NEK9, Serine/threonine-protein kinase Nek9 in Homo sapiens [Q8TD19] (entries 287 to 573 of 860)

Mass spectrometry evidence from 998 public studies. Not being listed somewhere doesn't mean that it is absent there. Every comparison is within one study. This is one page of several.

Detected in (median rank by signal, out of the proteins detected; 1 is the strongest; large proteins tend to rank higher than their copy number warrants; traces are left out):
* aortic smooth muscle cells — no. 2000 of 5300 (1 study)
* breast — no. 2100 of 5900 (3 studies, 1500 to 2100)
* liver endothelial cells — no. 2600 of 8400 (1 study)
* HUVEC — no. 2400 of 7500 (4 studies, 1400 to 3700)
* aortic valve — no. 1700 of 3800 (1 study)
* lung adenocarcinoma cells — no. 2400 of 7100 (2 studies, 1400 to 3300)
* RD cells — no. 2500 of 7700 (2 studies, 1800 to 3200)
* cultured breast cell line — no. 2300 of 6900 (1 study)
* induced neurons — no. 2500 of 7600 (3 studies, 2100 to 3200)
* iPSC-derived cardioids — no. 1900 of 4600 (1 study)
* KM12SM cells — no. 2300 of 6700 (1 study)
* ACH-3P cells — no. 1400 of 2600 (1 study)
* MEG-01 cells — no. 2400 of 7300 (2 studies, 1800 to 3100)
* SCaBER cells — no. 2100 of 5400 (1 study)
* kidney cortex — no. 2200 of 6200 (1 study)
* myoblasts — no. 1500 of 2700 (2 studies, 1300 to 1600)
* 22Rv1 cells — no. 2100 of 5600 (6 studies, 2000 to 3300)
* colon — no. 1900 of 4400 (5 studies, 1700 to 2700)
* oral squamous cell carcinoma — no. 1900 of 4600 (1 study)
* MEL202 R625G-DEG cells — no. 2500 of 7900 (1 study)
* UMRC-2 cells — no. 1400 of 2400 (1 study)
* A673 cells — no. 2200 of 5900 (2 studies)
* trophoblast stem cells — no. 2100 of 5200 (2 studies, 1300 to 2800)
* glioma stem cells — no. 2600 of 8500 (2 studies, 1600 to 3600)
* NCI-H1975 cells — no. 2100 of 5500 (2 studies, 1400 to 2900)
* myoblasts (Homo sapiens with Zika virus) — no. 1600 of 3300 (1 study)
* HEK293 cells — no. 2400 of 6800 (35 studies, middle half 1700 to 2900)
* cultured cancer cells — no. 2600 of 8300 (1 study)
* NCI-H838 cells — no. 1600 of 3100 (1 study)
* dermal lymphatic endothelial cells — no. 2000 of 4600 (1 study)
* articular chondrocytes — no. 2400 of 7200 (1 study)
* ovarian carcinoma — no. 1900 of 4400 (1 study)
* UT-7 cells — no. 2200 of 5900 (1 study)
* SK-MEL-2 cells — no. 2300 of 6600 (1 study)
* skin — no. 1800 of 4100 (6 studies, 1700 to 2900)
* RERF-LC-KJ cells — no. 1700 of 3300 (1 study)
* neural progenitor cells — no. 2500 of 7300 (3 studies, 1700 to 3000)
* T-ALL cells — no. 2500 of 7500 (1 study)
* keratinocytes — no. 1900 of 4200 (4 studies, 1800 to 2800)
* SW480 and SW620 cells — no. 1800 of 3700 (1 study)
* A549 cells (Homo sapiens with Influenza B virus) — no. 2100 of 5300 (1 study)
* iris — no. 1500 of 2800 (1 study)
* prostate tumor orthograft (Homo sapiens with Mus musculus) — no. 1600 of 3000 (1 study)
* MDA-MB-468 cells — no. 2400 of 6700 (3 studies, 1900 to 3800)
* granulosa cells — no. 1900 of 4000 (4 studies, 1500 to 2000)
* subcutaneous adipose tissue — no. 2000 of 4800 (2 studies, 1600 to 2400)
* Ishikawa cells — no. 2200 of 5400 (2 studies, 2100 to 2200)
* Huh7 cells (Homo sapiens with MERS coronavirus) — no. 2500 of 6900 (1 study)
* cardiac organoids — no. 2200 of 5200 (2 studies, 1800 to 2500)
* thymus — no. 1600 of 3100 (1 study)
* liver — no. 2100 of 4800 (16 studies, middle half 1800 to 2800)
* microglia — no. 2500 of 7200 (1 study)
* EGI-1 cells — no. 2300 of 5800 (1 study)
* lung endothelial cells — no. 2800 of 8500 (1 study)
* SKM-1 cells — no. 2300 of 6000 (1 study)
* Flp-In 293 cells — no. 2600 of 7700 (1 study)
* SK-N-BE(2) cells — no. 2400 of 6600 (2 studies, 2100 to 2800)
* myocardium — no. 2300 of 6000 (1 study)
* thyroid — no. 1300 of 1900 (1 study)
* Flp-In T-REx 293 cells — no. 2700 of 8300 (1 study)
* MDA-MB-231 cells — no. 2300 of 5700 (21 studies, middle half 2100 to 2600)
* HEL cells — no. 2200 of 5500 (1 study)
* H441 cells — no. 2700 of 7700 (2 studies, 2000 to 3300)
* VCaP cells — no. 2400 of 6300 (2 studies, 2100 to 2700)
* glioblastoma tumor — no. 1700 of 3100 (1 study)
* HFE145 cells — no. 1500 of 2400 (1 study)
* tumor pericytes — no. 2300 of 5600 (1 study)
* MKL-1 cells (Homo sapiens with Merkel cell polyomavirus) — no. 1900 of 3900 (1 study)
* pancreas — no. 2400 of 6300 (2 studies, 1900 to 2900)
* HFFF2 cells (Homo sapiens with Human betaherpesvirus 5) — no. 2500 of 6800 (1 study)
* A549 cells (Homo sapiens with Influenza A virus) — no. 2600 of 7100 (4 studies, 1900 to 4200)
* liver metastasis — no. 2600 of 7000 (1 study)
* WI-38 cells — no. 1500 of 2500 (1 study)
* A549-ACE2 cells (Homo sapiens with Severe acute respiratory syndrome coronavirus 2) — no. 2300 of 5700 (3 studies, 1900 to 2500)
* cardiac endothelial cells — no. 2800 of 8400 (1 study)
* T cells — no. 1800 of 3500 (6 studies, 1400 to 2400)
* KM12L4a cells — no. 2300 of 5600 (1 study)
* SK-BR-3 cells — no. 2300 of 5700 (2 studies, 2200 to 2400)
* vertebra bone marrow — no. 2300 of 5400 (1 study)
* MCF10A cells — no. 2600 of 7300 (4 studies, 1700 to 4400)
* A549-ACE2 cells — no. 2300 of 5700 (3 studies, 2200 to 2400)
* breast tumor — no. 2000 of 4100 (5 studies, 1300 to 2100)
* LS1034 cells — no. 2700 of 7900 (1 study)
* ABC-1 cells — no. 1800 of 3300 (1 study)
* HCT116 cells — no. 2400 of 5900 (26 studies, middle half 2100 to 2800)
* MUTZ-3 cells — no. 2000 of 4200 (1 study)
* colon goblet cells — no. 2600 of 6800 (1 study)
* lung tumor — no. 2200 of 4700 (5 studies, 1200 to 2500)
* SNU-387 cells — no. 2500 of 6300 (2 studies, 1400 to 3600)
* meningioma — no. 1400 of 2100 (1 study)
* WM239A cells — no. 2700 of 7200 (1 study)
* olfactory mucosa — no. 1800 of 3300 (1 study)
* monocyte-derived mature dendritic cells (Homo sapiens with Human alphaherpesvirus 2) — no. 2000 of 3900 (1 study)
* SK-MEL-147 cells — no. 2800 of 8000 (1 study)
* head and neck squamous cell carcinoma tumor — no. 3000 of 9200 (1 study)
* HCT-15 cells — no. 2300 of 5400 (1 study)
* 143B cells — no. 2100 of 4500 (1 study)
* T-REx-293 cells — no. 2700 of 7100 (2 studies, 2600 to 2800)
* Huh7 xenograft tumor (Homo sapiens with Mus musculus) — no. 2100 of 4400 (1 study)
* coronary artery endothelial cells — no. 2200 of 4800 (2 studies, 2000 to 2400)
* pancreatic islets — no. 2200 of 4700 (3 studies, 1300 to 3200)
* HepG2 cells — no. 2700 of 7000 (16 studies, middle half 1700 to 3600)
* SW620 cells — no. 2600 of 6800 (3 studies, 2200 to 3400)
* iPSC-derived astrocytes — no. 2600 of 6900 (3 studies, 2300 to 3800)
* KYSE-270 cells — no. 2900 of 8300 (1 study)
* luminal progenitor cells — no. 2500 of 5800 (1 study)
* left ventricle myocardium — no. 1700 of 2700 (1 study)
* bone marrow mesenchymal progenitor cells — no. 1900 of 3500 (1 study)
* visceral adipose tissue — no. 1600 of 2500 (1 study)
* myotubes — no. 1900 of 3500 (2 studies, 1200 to 2600)
* HCC1937 cells — no. 2100 of 4100 (1 study)
* primary hepatocytes — no. 2400 of 5400 (2 studies)
* thyroid gland — no. 2100 of 4100 (2 studies, 1800 to 2300)
* enteroids — no. 2600 of 6300 (1 study)
* high-grade glioma — no. 2200 of 4600 (1 study)
* heart — no. 2100 of 4300 (2 studies, 2100 to 2200)
* induced pluripotent stem cells — no. 2900 of 7800 (12 studies, middle half 2500 to 3600)
* NBL-S cells — no. 2000 of 3900 (1 study)
* interventricular septum — no. 2400 of 5400 (1 study)
* olfactory neuroepithelial cells — no. 1800 of 2900 (1 study)
* small airway — no. 1700 of 2600 (1 study)
* HFF-1 cells (Homo sapiens with Human betaherpesvirus 5) — no. 2300 of 5100 (1 study)
* Merkel cell carcinoma xenograft tumor (Homo sapiens with Mus musculus) — no. 3400 of 11000 (1 study)
* monocyte-derived mature dendritic cells — no. 2000 of 3900 (1 study)
* iPSC-derived macrophages — no. 2200 of 4500 (4 studies, 1600 to 3800)
* HMy2.C1R cells — no. 2900 of 7700 (1 study)
* cortical organoids — no. 1900 of 3400 (1 study)
* N/TERT keratinocytes — no. 2300 of 4700 (1 study)
* vertebra — no. 2500 of 5700 (1 study)
* soleus muscle — no. 2300 of 4700 (2 studies, 2100 to 2400)
* monocyte-derived macrophages — no. 2300 of 5000 (6 studies, 1400 to 3500)
* cartilage chondrocytes — no. 1800 of 3100 (1 study)
* circulating osteoprogenitor cells — no. 1800 of 2900 (1 study)
* skin-derived mast cells — no. 2100 of 4100 (1 study)
* U251 cells — no. 2700 of 6600 (2 studies, 2500 to 2900)
* skeletal muscle — no. 2200 of 4400 (4 studies, 1100 to 2800)
* AsPC-1 cells — no. 2400 of 5300 (2 studies, 2200 to 2700)
* GAMG cells — no. 2800 of 7000 (2 studies, 2300 to 3300)
* RCC4 cells — no. 2700 of 6300 (1 study)
* H1299 cells — no. 2900 of 7300 (3 studies, 1600 to 3000)
* epithelium overlying fibroblastic foci — no. 1700 of 2500 (1 study)
* coronary artery smooth muscle cells — no. 2000 of 3600 (2 studies, 1600 to 2500)
* SW48 cells — no. 2000 of 3400 (1 study)
* telencephalic organoids — no. 2600 of 5900 (1 study)
* BJ fibroblasts — no. 1700 of 2500 (1 study)
* MD55A3 cells — no. 2900 of 7700 (1 study)
* MM.1S cells — no. 2600 of 5900 (7 studies, 890 to 3400)
* honeycomb cyst airway — no. 2000 of 3500 (1 study)
* HFF-1 cells (Homo sapiens with Monkeypox virus) — no. 1900 of 3000 (1 study)
* skull — no. 2200 of 4200 (2 studies, 1500 to 2900)
* epithelial cells — no. 1800 of 2900 (1 study)
* BeWo b30 cells — no. 2200 of 4000 (1 study)
* 293T cells — no. 2500 of 5400 (2 studies, 1400 to 3600)
* colon mucosa — no. 2300 of 4600 (2 studies, 2200 to 2500)
* HL-60 cells — no. 2600 of 5700 (3 studies, 2400 to 3800)
* intrahepatic cholangiocarcinoma cell lines — no. 1800 of 2700 (1 study)
* tear fluid — no. 1900 of 3100 (3 studies, 1600 to 2100)
* trophectoderm stem cells — no. 1900 of 3000 (1 study)
* TT cells — no. 3100 of 8100 (1 study)
* pelvis — no. 2600 of 5400 (1 study)
* HEK293 Flp-In cells — no. 3200 of 8400 (1 study)
* HEK293A cells — no. 2300 of 4400 (1 study)
* A549-ACE2 cells (Homo sapiens with Severe acute respiratory syndrome-related coronavirus) — no. 2600 of 5700 (1 study)
* perirhinal cortex — no. 2400 of 4900 (1 study)
* BT-20 cells — no. 2700 of 6000 (2 studies, 2700 to 2800)
* H4 neuroglioma cells — no. 2100 of 3500 (1 study)
* pancreatic tumor epithelium — no. 2000 of 3200 (1 study)
* right atrial appendage — no. 2200 of 3900 (1 study)
* pancreatic cancer cells — no. 2900 of 7000 (2 studies, 2300 to 3600)
* ileum — no. 2100 of 3500 (1 study)
* PLB-985 cells — no. 2700 of 5900 (1 study)
* low-grade serous ovarian cancer cells — no. 2100 of 3400 (1 study)
* liver spheroids — no. 2700 of 5900 (1 study)
* CD4+ CAR-T cells — no. 2500 of 5100 (1 study)
* A375 cells — no. 3200 of 8100 (3 studies, 3100 to 4000)
* HEK293T cells (Homo sapiens with Severe acute respiratory syndrome coronavirus 2) — no. 2600 of 5200 (1 study)
* transplanted colon organoids — no. 2900 of 6700 (1 study)
* urinary bladder — no. 2400 of 4600 (1 study)
* QH cells — no. 2100 of 3500 (1 study)
* prostate cancer cells — no. 3300 of 8400 (2 studies, 2100 to 4400)
* fibroblastic foci — no. 1900 of 2700 (1 study)
* U2OS cells — no. 3100 of 7400 (9 studies, middle half 2700 to 3400)
* pancreatic stellate cells — no. 2300 of 4200 (1 study)
* right ventricle myocardium — no. 1800 of 2600 (1 study)
* umbilical vein endothelial cells — no. 2700 of 5900 (3 studies, 2100 to 3000)
* lung microvascular endothelial cells — no. 2400 of 4600 (1 study)
* low-grade serous ovarian carcinoma cell lines — no. 2700 of 5500 (1 study)
* iPSC-derived neurons — no. 3000 of 6900 (5 studies, 1900 to 4300)
* naive pluripotent stem cells — no. 2400 of 4300 (1 study)
* esophagus — no. 2500 of 4600 (4 studies, 1500 to 3700)
* NCI-H292 cells — no. 2800 of 6000 (1 study)
* HD-MB03 cells — no. 2400 of 4300 (2 studies, 2200 to 2600)
* low-density neutrophils — no. 2100 of 3200 (1 study)
* ES-2 cells — no. 2500 of 4800 (1 study)
* mitral valve — no. 2000 of 3000 (1 study)
* Calu-3 cells (Homo sapiens with Severe acute respiratory syndrome coronavirus 2) — no. 3100 of 7400 (4 studies, 2100 to 4000)
* HT-1080 cells — no. 3400 of 8500 (2 studies, 3300 to 3400)
* jejunal enteroids — no. 3000 of 6700 (1 study)
* prostate cancer organoids — no. 3100 of 7100 (1 study)
* bone marrow stromal stem cells — no. 2200 of 3700 (1 study)
* BE(2)-C cells — no. 3200 of 7400 (1 study)
* podocytes — no. 2000 of 2900 (1 study)
* exocrine pancreas — no. 2800 of 5800 (2 studies, 2500 to 3200)
* cholangiocytes — no. 3200 of 7500 (1 study)
* hepatic progenitor cells — no. 2200 of 3400 (1 study)
* LP-1 cells — no. 3400 of 8100 (1 study)
* intestinal organoid monolayers (Homo sapiens with microbial community) — no. 3000 of 6300 (1 study)
* Capan-2 cells — no. 2600 of 4900 (1 study)
* IMR-90 cells — no. 3300 of 7500 (1 study)
* cardiac microtissue — no. 2200 of 3300 (1 study)
* K562 cells — no. 3000 of 6200 (19 studies, middle half 2400 to 3200)
* white matter — no. 2800 of 5200 (2 studies, 2400 to 3100)
* C3A cells — no. 2300 of 3400 (1 study)
* skin organoid epidermis — no. 3200 of 7100 (1 study)
* AC16 cells (Homo sapiens with Severe acute respiratory syndrome coronavirus 2) — no. 2500 of 4400 (1 study)
* glioblastoma stem cells — no. 2300 of 3400 (1 study)
* Hs 578T cells — no. 2900 of 5600 (2 studies, 2000 to 3800)
* Caco-2 cells — no. 3000 of 6000 (4 studies, 1600 to 3800)
* IGROV1 cells — no. 2800 of 5200 (1 study)
* epidermis of skin equivalent — no. 2400 of 3700 (1 study)
* temporal artery — no. 2500 of 4200 (1 study)
* RKO cells — no. 3100 of 6500 (6 studies, 1800 to 3900)
* HK-2 cells (Homo sapiens with Severe acute respiratory syndrome coronavirus 2) — no. 2600 of 4300 (1 study)
* limbal epithelial stem cells — no. 2500 of 4100 (1 study)
* Expi293F cells — no. 2300 of 3400 (1 study)
* mature monocyte-derived dendritic cells — no. 2400 of 3800 (1 study)
* olfactory bulb — no. 2300 of 3300 (1 study)
* skull bone marrow — no. 2600 of 4300 (1 study)
* dermal microvascular endothelial cells — no. 3200 of 6700 (2 studies, 2000 to 4400)
* LX-2 cells — no. 3400 of 7300 (2 studies, 2900 to 3900)
* SK-HEP-1 cells — no. 2400 of 3600 (1 study)
* Caco-2 cells (Homo sapiens with Severe acute respiratory syndrome coronavirus 2) — no. 2800 of 5100 (4 studies, 1600 to 3800)
* brain organoids (Homo sapiens with Oropouche virus) — no. 2900 of 5200 (1 study)
* stem cell-derived islets — no. 2700 of 4700 (1 study)
* H460 cells — no. 3200 of 6500 (1 study)
* WaGa cells (Homo sapiens with Merkel cell polyomavirus) — no. 2600 of 4200 (1 study)
* hematopoietic stem cells — no. 2400 of 3500 (1 study)
* 3D bone model — no. 2300 of 3300 (1 study)
* endothelial cells — no. 2600 of 4300 (1 study)
* colorectal tumor — no. 3600 of 8000 (2 studies, 3400 to 3900)
* LM3 cells — no. 2900 of 5300 (1 study)
* SK-N-BE(2) cells (Homo sapiens with Human alphaherpesvirus 3) — no. 3000 of 5600 (1 study)
* HT-29 cells — no. 3700 of 8300 (4 studies, 2200 to 4400)
* iPSC-derived dopaminergic neurons — no. 3800 of 8800 (1 study)
* OV81.2 cells — no. 3400 of 7200 (1 study)
* femoral artery — no. 2400 of 3600 (1 study)
* bladder cancer cell lines — no. 2800 of 4900 (1 study)
* blood outgrowth endothelial cells — no. 3700 of 8300 (1 study)
* diffuse intrinsic pontine glioma cells — no. 2500 of 3800 (1 study)
* stem cell-derived cardiomyocyte aggregates — no. 2600 of 4000 (1 study)
* OVSAHO cells — no. 2900 of 5000 (1 study)
* MDA-MB-415 cells — no. 2600 of 4000 (1 study)
* endothelial colony forming cells — no. 3700 of 8300 (1 study)
* 293T cells (Homo sapiens with Severe acute respiratory syndrome coronavirus 2) — no. 3600 of 7600 (1 study)
* DKFZ-BT40 cells — no. 3100 of 5600 (1 study)
* HPAF-II cells — no. 2900 of 4900 (1 study)
* organotypic epidermis — no. 3400 of 6700 (1 study)
* Ewing sarcoma xenograft tumors (Homo sapiens with Mus musculus) — no. 3100 of 5600 (1 study)
* hepatocytes — no. 2900 of 5100 (3 studies, 2300 to 3000)
* Huh7 cells (Homo sapiens with Severe acute respiratory syndrome coronavirus 2) — no. 3200 of 5900 (2 studies, 2500 to 3900)
* PeTa cells — no. 2500 of 3700 (1 study)
* pheochromocytoma cells — no. 2500 of 3600 (1 study)
* brain — no. 3000 of 5100 (3 studies, 2300 to 3500)
* carotid atherosclerotic plaque — no. 2800 of 4400 (1 study)
* pelvis bone marrow — no. 3100 of 5500 (1 study)
* QBI-293 cells — no. 3500 of 7000 (1 study)
* gastric cancer cell lines — no. 3600 of 7500 (1 study)
* NT2-D1 cells — no. 2900 of 4800 (1 study)
* C-28/I2 cells — no. 2600 of 3800 (1 study)
* LGG275 astrocytoma cells — no. 3100 of 5300 (1 study)
* iPSC-derived midbrain dopaminergic neurons — no. 3500 of 6800 (2 studies, 2600 to 4300)
* colorectal adenoma — no. 3000 of 5200 (2 studies)
* differentiated neural progenitor cells — no. 3300 of 5900 (1 study)
* KM12 cells — no. 3100 of 5500 (2 studies, 2600 to 3700)
* jejunal mucosa — no. 3400 of 6400 (1 study)
* SiHa cells (Homo sapiens with Human papillomavirus type 16) — no. 2700 of 3900 (1 study)
* fibroblasts (Homo sapiens with Human betaherpesvirus 5) — no. 3500 of 6900 (1 study)
* GP2d cells — no. 3400 of 6200 (1 study)
* kidney — no. 2900 of 4500 (3 studies, 1900 to 2900)
* proximal tubular epithelial cells — no. 3400 of 6400 (1 study)
* KURAMOCHI cells — no. 3100 of 5100 (1 study)
* Huh7 cells — no. 3800 of 7600 (7 studies, 2500 to 4500)
* CA1 region of hippocampus — no. 3200 of 5300 (1 study)
* cultured adipocytes — no. 3400 of 6000 (1 study)
* jejunal enterocytes — no. 3500 of 6200 (1 study)
* prefrontal cortex — no. 4100 of 8500 (1 study)
* intestinal epithelial cell monolayers — no. 3300 of 5500 (1 study)